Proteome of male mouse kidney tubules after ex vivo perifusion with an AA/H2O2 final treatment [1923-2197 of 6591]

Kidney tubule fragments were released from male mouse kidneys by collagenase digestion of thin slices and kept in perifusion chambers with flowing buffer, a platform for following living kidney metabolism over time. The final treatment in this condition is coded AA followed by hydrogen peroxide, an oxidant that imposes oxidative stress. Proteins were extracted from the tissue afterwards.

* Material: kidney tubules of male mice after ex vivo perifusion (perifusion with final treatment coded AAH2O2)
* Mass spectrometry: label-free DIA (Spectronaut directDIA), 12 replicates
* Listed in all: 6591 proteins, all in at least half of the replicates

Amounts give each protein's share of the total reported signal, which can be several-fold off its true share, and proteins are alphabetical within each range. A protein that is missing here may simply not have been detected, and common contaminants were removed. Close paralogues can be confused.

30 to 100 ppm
* Alanine--tRNA ligase, cytoplasmic (Aars1) [Q8BGQ7]
* ATP-binding cassette sub-family B member 10, mitochondrial (Abcb10) [Q9JI39]
* ATP-binding cassette sub-family E member 1 (Abce1) [P61222]
* Actin-binding LIM protein 1 (Ablim1) [Q8K4G5]
* 3-ketoacyl-CoA thiolase B, peroxisomal (Acaa1b) [Q8VCH0]
* Golgi resident protein GCP60 (Acbd3) [Q8BMP6]
* Angiotensin-converting enzyme 2 (Ace2) [Q8R0I0]
* Acyl-coenzyme A thioesterase 6 (Acot6) [Q32Q92]
* Beta-actin-like protein 2 (Actbl2) [Q8BFZ3]
* Actin-related protein 10 (Actr10) [Q9QZB7]
* Adenylosuccinate lyase (Adsl) [P54822]
* Afadin (Afdn) [Q9QZQ1]
* AFG1-like ATPase (Afg1l) [Q3V384]
* Arf-GAP domain and FG repeat-containing protein 1 (Agfg1) [Q8K2K6]
* 1-acyl-sn-glycerol-3-phosphate acyltransferase alpha (Agpat1) [O35083]
* Aldose reductase-related protein 2 (Akr1b8) [P45377]
* Alpha-1,3/1,6-mannosyltransferase ALG2 (Alg2) [Q9DBE8]
* Dolichyl-phosphate beta-glucosyltransferase (Alg5) [Q9DB25]
* Anoctamin-6 (Ano6) [Q6P9J9]
* Acidic leucine-rich nuclear phosphoprotein 32 family member B (Anp32b) [Q9EST5]
* AP-3 complex subunit delta-1 (Ap3d1) [O54774]
* Apolipoprotein E (Apoe) [P08226]
* DCC-interacting protein 13-alpha (Appl1) [Q8K3H0]
* Aquaporin-2 (Aqp2) [P56402]
* Serine/threonine-protein kinase A-Raf (Araf) [P04627]
* ADP-ribosylation factor-like protein 1 (Arl1) [P61211]
* Outer mitochondrial transmembrane helix translocase (Atad1) [Q9D5T0]
* Bifunctional purine biosynthesis protein ATIC (Atic) [Q9CWJ9]
* Atlastin-3 (Atl3) [Q91YH5]
* Lipid droplet-regulating VLDL assembly factor AUP1 (Aup1) [P70295]
* Late secretory pathway protein AVL9 homolog (Avl9) [Q80U56]
* BAR/IMD domain-containing adapter protein 2 (Baiap2) [Q8BKX1]
* Bcl-2-associated transcription factor 1 (Bclaf1) [Q8K019]
* Biogenesis of lysosome-related organelles complex 1 subunit 5 (Bloc1s5) [Q8R015]
* Bridge-like lipid transfer protein family member 3A (Bltp3a) [B2KF50]
* Flavin reductase (NADPH) (Blvrb) [Q923D2]
* Brother of CDO (Boc) [Q6AZB0]
* BolA-like protein 2 (Bola2) [Q8BGS2]
* Calcium-regulated heat stable protein 1 (Carhsp1) [Q9CR86]
* Caveolin-1 (Cav1) [P49817]
* Caveolae-associated protein 2 (Cavin2) [Q63918]
* Mitochondrial potassium channel (Ccdc51) [Q3URS9]
* Cadherin-related family member 2 (Cdhr2) [E9Q7P9]
* Liver carboxylesterase 1 (Ces1) [Q8VCC2]
* Acidic mammalian chitinase (Chia) [Q91XA9]
* Charged multivesicular body protein 2a (Chmp2a) [Q9DB34]
* Charged multivesicular body protein 2b (Chmp2b) [Q8BJF9]
* Chloride channel CLIC-like protein 1 (Clcc1) [Q99LI2]
* Polyribonucleotide 5'-hydroxyl-kinase Clp1 (Clp1) [Q99LI9]
* Putative lipid scramblase CLPTM1 (Clptm1) [Q8VBZ3]
* N-acylneuraminate cytidylyltransferase (Cmas) [Q99KK2]
* Collagen alpha-1(IV) chain (Col4a1) [P02463]
* Ubiquinone biosynthesis monooxygenase COQ6, mitochondrial (Coq6) [Q8R1S0]
* Coronin-7 (Coro7) [Q9D2V7]
* Heme A synthase COX15 (Cox15) [Q8BJ03]
* Complement component receptor 1-like protein (Cr1l) [Q64735]
* Cystatin-B (Cstb) [Q62426]
* C-terminal-binding protein 1 (Ctbp1) [O88712]
* Pre-mRNA-splicing factor CWC22 homolog (Cwc22) [Q8C5N3]
* Cytochrome b5 reductase 4 (Cyb5r4) [Q3TDX8]
* Cytochrome P450 2D26 (Cyp2d26) [Q8CIM7]
* CXXC motif containing zinc binding protein (Czib) [Q8BHG2]
* Dystroglycan 1 (Dag1) [Q62165]
* Drebrin (Dbn1) [Q9QXS6]
* Dephospho-CoA kinase domain-containing protein (Dcakd) [Q8BHC4]
* Protein DEK (Dek) [Q7TNV0]
* Desmin (Des) [P31001]
* ATP-dependent RNA helicase DHX15 (Dhx15) [O35286]
* ATP synthase subunit s, mitochondrial (Dmac2l) [Q9CRA7]
* DnaJ homolog subfamily A member 2 (Dnaja2) [Q9QYJ0]
* DnaJ homolog subfamily C member 12 (Dnajc12) [Q9R022]
* Developmentally-regulated GTP-binding protein 2 (Drg2) [Q9QXB9]
* Cytoplasmic dynein 1 intermediate chain 2 (Dync1i2) [O88487]
* Nondiscriminating glutamyl-tRNA synthetase EARS2, mitochondrial (Ears2) [Q9CXJ1]
* Selenocysteine-specific elongation factor (Eefsec) [Q9JHW4]
* 116 kDa U5 small nuclear ribonucleoprotein component (Eftud2) [O08810]
* EH domain-containing protein 2 (Ehd2) [Q8BH64]
* Etoposide-induced protein 2.4 (Ei24) [Q61070]
* Eukaryotic translation initiation factor 2A (Eif2a) [Q8BJW6]
* Eukaryotic translation initiation factor 2 subunit 3, X-linked (Eif2s3x) [Q9Z0N1]
* Eukaryotic translation initiation factor 3 subunit F (Eif3f) [Q9DCH4]
* Eukaryotic translation initiation factor 3 subunit K (Eif3k) [Q9DBZ5]
* Eukaryotic initiation factor 4A-II (Eif4a2) [P10630]
* Eukaryotic translation initiation factor 6 (Eif6) [O55135]
* Embigin (Emb) [P21995]
* Glycerophosphocholine cholinephosphodiesterase ENPP6 (Enpp6) [Q8BGN3]
* Epidermal growth factor receptor kinase substrate 8 (Eps8) [Q08509]
* ELKS/Rab6-interacting/CAST family member 1 (Erc1) [Q99MI1]
* Endoplasmic reticulum metallopeptidase 1 (Ermp1) [Q3UVK0]
* RNA-binding protein EWS (Ewsr1) [Q61545]
* Fatty-acid amide hydrolase 1 (Faah) [O08914]
* FAS-associated factor 2 (Faf2) [Q3TDN2]
* Phenylalanine--tRNA ligase, mitochondrial (Fars2) [Q99M01]
* Ferredoxin-2, mitochondrial (Fdx2) [Q9CPW2]
* Fibrinogen beta chain (Fgb) [Q8K0E8]
* FGGY carbohydrate kinase domain-containing protein (Fggy) [A2AJL3]
* FAD synthase (Flad1) [Q8R123]
* Filamin-C (Flnc) [Q8VHX6]
* FERM domain-containing protein 8 (Frmd8) [Q3UFK8]
* Furin (Furin) [P23188]
* RNA-binding protein FXR2 (Fxr2) [Q9WVR4]
* Cyclin-G-associated kinase (Gak) [Q99KY4]
* Galactose-1-phosphate uridylyltransferase (Galt) [Q03249]
* Glutamate--cysteine ligase catalytic subunit (Gclc) [P97494]
* Guanine nucleotide-binding protein G(i) subunit alpha-3 (Gnai3) [Q9DC51]
* Golgi-associated PDZ and coiled-coil motif-containing protein (Gopc) [Q8BH60]
* Neuronal membrane glycoprotein M6-a (Gpm6a) [P35802]
* General transcription factor II-I (Gtf2i) [Q9ESZ8]
* H-2 class I histocompatibility antigen, L-D alpha chain (H2-L) [P01897]
* Histidine--tRNA ligase, mitochondrial (Hars2) [Q99KK9]
* Hepatoma-derived growth factor-related protein 2 (Hdgfl2) [Q3UMU9]
* Hephaestin (Heph) [Q9Z0Z4]
* Heparan-alpha-glucosaminide N-acetyltransferase (Hgsnat) [Q3UDW8]
* Heterogeneous nuclear ribonucleoprotein U-like protein 1 (Hnrnpul1) [Q8VDM6]
* Hippocalcin-like protein 1 (Hpcal1) [P62748]
* Heat shock 70 kDa protein 14 (Hspa14) [Q99M31]
* Iron-sulfur cluster assembly factor IBA57, mitochondrial (Iba57) [Q8CAK1]
* Cation-independent mannose-6-phosphate receptor (Igf2r) [Q07113]
* 2-hydroxyacyl-CoA lyase 2 (Ilvbl) [Q8BU33]
* Inosine triphosphate pyrophosphatase (Itpa) [Q9D892]
* Kinesin-like protein KIF21A (Kif21a) [Q9QXL2]
* Kelch domain-containing protein 7A (Klhdc7a) [A2APT9]
* Keratin, type II cytoskeletal 8 (Krt8) [P11679]
* Ragulator complex protein LAMTOR2 (Lamtor2) [Q9JHS3]
* Ragulator complex protein LAMTOR3 (Lamtor3) [O88653]
* Ragulator complex protein LAMTOR5 (Lamtor5) [Q9D1L9]
* Lipase maturation factor 1 (Lmf1) [Q3U3R4]
* Lon protease homolog 2, peroxisomal (Lonp2) [Q9DBN5]
* Prolow-density lipoprotein receptor-related protein 1 (Lrp1) [Q91ZX7]
* Volume-regulated anion channel subunit LRRC8D (Lrrc8d) [Q8BGR2]
* LYR motif-containing protein 2 (Lyrm2) [Q8R033]
* m-AAA protease-interacting protein 1, mitochondrial (Maip1) [Q8BHE8]
* Microtubule-associated protein 1 light chain 3 beta (Map1lc3b) [Q9CQV6]
* Ensconsin (Map7) [O88735]
* Methionine--tRNA ligase, cytoplasmic (Mars1) [Q68FL6]
* MISP family member 3 (Misp3) [A0A087WQ89]
* Protein MIX23 (Mix23) [Q8R3Q6]
* Large ribosomal subunit protein uL1m (Mrpl1) [Q99N96]
* Large ribosomal subunit protein uL16m (Mrpl16) [Q99N93]
* Large ribosomal subunit protein uL22m (Mrpl22) [Q8BU88]
* Large ribosomal subunit protein bL27m (Mrpl27) [Q99N92]
* Large ribosomal subunit protein uL30m (Mrpl30) [Q9D7N6]
* Large ribosomal subunit protein uL4m (Mrpl4) [Q9DCU6]
* Large ribosomal subunit protein mL40 (Mrpl40) [Q9Z2Q5]
* Large ribosomal subunit protein mL46 (Mrpl46) [Q9EQI8]
* Large ribosomal subunit protein mL48 (Mrpl48) [Q8JZS9]
* Large ribosomal subunit protein mL49 (Mrpl49) [Q9CQ40]
* Small ribosomal subunit protein uS14m (Mrps14) [Q9CR88]
* Small ribosomal subunit protein uS17m (Mrps17) [Q9CQE3]
* Small ribosomal subunit protein bS21m (Mrps21) [P58059]
* Small ribosomal subunit protein uS3m (Mrps24) [Q9CQV5]
* Small ribosomal subunit protein mS25 (Mrps25) [Q9D125]
* RNA-binding protein Musashi homolog 2 (Msi2) [Q920Q6]
* Cytochrome b (Mt-Cyb) [P00158]
* MYG1 exonuclease (Myg1) [Q9JK81]
* Myosin-11 (Myh11) [O08638]
* Unconventional myosin-XVIIIa (Myo18a) [Q9JMH9]
* Nucleosome assembly protein 1-like 4 (Nap1l4) [Q78ZA7]
* Nicotinamide/nicotinic acid mononucleotide adenylyltransferase 3 (Nmnat3) [Q99JR6]
* NADPH oxidase 4 (Nox4) [Q9JHI8]
* Iron-sulfur cluster transfer protein NUBPL (Nubpl) [Q9CWD8]
* Peroxisomal coenzyme A diphosphatase NUDT7 (Nudt7) [Q99P30]
* Mitochondrial coenzyme A diphosphatase NUDT8 (Nudt8) [Q9CR24]
* Obg-like ATPase 1 (Ola1) [Q9CZ30]
* ORM1-like protein 2 (Ormdl2) [Q9CQZ0]
* tRNA N6-adenosine threonylcarbamoyltransferase (Osgep) [Q8BWU5]
* Oxidoreductase NAD-binding domain-containing protein 1 (Oxnad1) [Q8VE38]
* 3-oxoacyl-[acyl-carrier-protein] synthase, mitochondrial (Oxsm) [Q9D404]
* Serine/threonine-protein kinase OSR1 (Oxsr1) [Q6P9R2]
* InaD-like protein (Patj) [Q63ZW7]
* PRKC apoptosis WT1 regulator protein (Pawr) [Q925B0]
* Poly(rC)-binding protein 1 (Pcbp1) [P60335]
* Programmed cell death protein 6 (Pdcd6) [P12815]
* PDZ and LIM domain protein 5 (Pdlim5) [Q8CI51]
* Peroxisomal membrane protein PEX14 (Pex14) [Q9R0A0]
* Glycerol-3-phosphate phosphatase (Pgp) [Q8CHP8]
* Pleckstrin homology-like domain family B member 2 (Phldb2) [Q8K1N2]
* Plasminogen receptor (KT) (Plgrkt) [Q9D3P8]
* Phospholipid scramblase 1 (Plscr1) [Q9JJ00]
* Patatin-like phospholipase domain-containing protein 6 (Pnpla6) [Q3TRM4]
* Peptidyl-prolyl cis-trans isomerase-like 1 (Ppil1) [Q9D0W5]
* Protein phosphatase 1 regulatory subunit 21 (Ppp1r21) [Q3TDD9]
* Serine/threonine-protein phosphatase 2A catalytic subunit alpha isoform (Ppp2ca) [P63330]
* Lysosomal Pro-X carboxypeptidase (Prcp) [Q7TMR0]
* 5'-AMP-activated protein kinase catalytic subunit alpha-2 (Prkaa2) [Q8BRK8]
* cAMP-dependent protein kinase catalytic subunit beta (Prkacb) [P68181]
* 5'-AMP-activated protein kinase subunit gamma-1 (Prkag1) [O54950]
* Prominin-1 (Prom1) [O54990]
* ribose-phosphate diphosphokinase (Prps1l1) [Q8C5R8]
* Protein PRRC1 (Prrc1) [Q3UPH1]
* 26S proteasome non-ATPase regulatory subunit 8 (Psmd8) [Q9CX56]
* Pyrroline-5-carboxylate reductase 2 (Pycr2) [Q922Q4]
* Ras-related protein Rab-1A (Rab1a) [P62821]
* Guanine nucleotide exchange factor MSS4 (Rabif) [Q91X96]
* UV excision repair protein RAD23 homolog A (Rad23a) [P54726]
* RNA-binding protein 3 (Rbm3) [O89086]
* RNA-binding protein 39 (Rbm39) [Q8VH51]
* RNA-binding protein 47 (Rbm47) [Q91WT8]
* RNA-binding protein with multiple splicing 2 (Rbpms2) [Q8VC52]
* Aminopeptidase B (Rnpep) [Q8VCT3]
* Ribosomal protein eL22-like 1 (Rpl22l1) [Q9D7S7]
* Large ribosomal subunit protein eL42 (Rpl36a) [P83882]
* Large ribosomal subunit protein eL43 (Rpl37a) [P61514]
* Small ribosomal subunit protein eS10 (Rps10) [P63325]
* Ras-related GTP-binding protein A (Rraga) [Q80X95]
* RuvB-like 2 (Ruvbl2) [Q9WTM5]
* Protein S100-A13 (S100a13) [P97352]
* Secretory carrier-associated membrane protein 3 (Scamp3) [O35609]
* Secernin-2 (Scrn2) [Q8VCA8]
* Protein transport protein Sec23A (Sec23a) [Q01405]
* Translocation protein SEC63 homolog (Sec63) [Q8VHE0]
* Septin-6 (Septin6) [Q9R1T4]
* Serpin H1 (Serpinh1) [P19324]
* Splicing factor 3B subunit 3 (Sf3b3) [Q921M3]
* Excitatory amino acid transporter 3 (Slc1a1) [P51906]
* Organic cation/carnitine transporter 2 (Slc22a5) [Q9Z0E8]
* Solute carrier family 23 member 1 (Slc23a1) [Q9Z2J0]
* Solute carrier family 25 member 35 (Slc25a35) [Q5SWT3]
* Solute carrier family 25 member 36 (Slc25a36) [Q922G0]
* Long-chain fatty acid transport protein 4 (Slc27a4) [Q91VE0]
* Band 3 anion transport protein (Slc4a1) [P04919]
* Sodium-dependent neutral amino acid transporter B(0)AT3 (Slc6a18) [O88576]
* Solute carrier organic anion transporter family member 3A1 (Slco3a1) [Q8R3L5]
* SWI/SNF complex subunit SMARCC2 (Smarcc2) [Q6PDG5]
* Small integral membrane protein 8 (Smim8) [Q9CQQ0]
* U5 small nuclear ribonucleoprotein 200 kDa helicase (Snrnp200) [Q6P4T2]
* U1 small nuclear ribonucleoprotein 70 kDa (Snrnp70) [Q62376]
* Small nuclear ribonucleoprotein-associated protein B (Snrpb/Snrpn) [P27048]
* Small nuclear ribonucleoprotein F (Snrpf) [P62307]
* Beta-2-syntrophin (Sntb2) [Q61235]
* Sorting nexin-27 (Snx27) [Q3UHD6]
* Sorting nexin-4 (Snx4) [Q91YJ2]
* Protein SON (Son) [Q9QX47]
* Sorbin and SH3 domain-containing protein 2 (Sorbs2) [Q3UTJ2]
* C-Jun-amino-terminal kinase-interacting protein 4 (Spag9) [Q58A65]
* Signal peptidase complex subunit 2 (Spcs2) [Q9CYN2]
* Mitochondrial inner membrane m-AAA protease component paraplegin (Spg7) [Q3ULF4]
* SPRY domain-containing protein 4 (Spryd4) [Q91WK1]
* Serine palmitoyltransferase 1 (Sptlc1) [O35704]
* Serine palmitoyltransferase 2 (Sptlc2) [P97363]
* Signal recognition particle receptor subunit alpha (Srpra) [Q9DBG7]
* Serine/arginine repetitive matrix protein 2 (Srrm2) [Q8BTI8]
* Serine/arginine-rich splicing factor 4 (Srsf4) [Q8VE97]
* Serine-threonine kinase receptor-associated protein (Strap) [Q9Z1Z2]
* Syntaxin-4 (Stx4) [P70452]
* Syntaxin-binding protein 3 (Stxbp3) [Q60770]
* Transcobalamin-2 (Tcn2) [O88968]
* Transferrin receptor protein 1 (Tfrc) [Q62351]
* Nucleolysin TIAR (Tial1) [P70318]
* Tight junction protein 1 (Tjp1) [P39447]
* Transmembrane 9 superfamily member 2 (Tm9sf2) [P58021]
* Transmembrane protein 106B (Tmem106b) [Q80X71]
* Transmembrane protein 120A (Tmem120a) [Q8C1E7]
* Transmembrane protein 177 (Tmem177) [Q8BPE4]
* Transmembrane protein 205 (Tmem205) [Q91XE8]
* Mitochondrial import receptor subunit TOM40 homolog (Tomm40) [Q9QYA2]
* Trafficking protein particle complex subunit 6B (Trappc6b) [Q9D289]
* E3 ubiquitin/ISG15 ligase TRIM25 (Trim25) [Q61510]
* Transcription intermediary factor 1-beta (Trim28) [Q62318]
* Pre-rRNA-processing protein TSR2 homolog (Tsr2) [Q8C8T8]
* Tubulin--tyrosine ligase-like protein 12 (Ttll12) [Q3UDE2]
* Thioredoxin, mitochondrial (Txn2) [P97493]
* SUMO-conjugating enzyme UBC9 (Ube2i) [P63280]
* UbiA prenyltransferase domain-containing protein 1 (Ubiad1) [Q9DC60]
* Ubiquitin carboxyl-terminal hydrolase 2 (Usp2) [O88623]
* Ubiquitin carboxyl-terminal hydrolase 7 (Usp7) [Q6A4J8]
* Vacuole membrane protein 1 (Vmp1) [Q99KU0]
* Vacuolar protein-sorting-associated protein 36 (Vps36) [Q91XD6]
* Vacuolar protein sorting-associated protein 4B (Vps4b) [P46467]
* WD repeat-containing protein 81 (Wdr81) [Q5ND34]
* WD repeat domain phosphoinositide-interacting protein 2 (Wipi2) [Q80W47]
* Xaa-Pro aminopeptidase 2 (Xpnpep2) [B1AVD1]
* Xaa-Pro aminopeptidase 3 (Xpnpep3) [B7ZMP1]
* BUB3-interacting and GLEBS motif-containing protein ZNF207 (Znf207) [Q9JMD0]
* DBIRD complex subunit ZNF326 (Znf326) [O88291]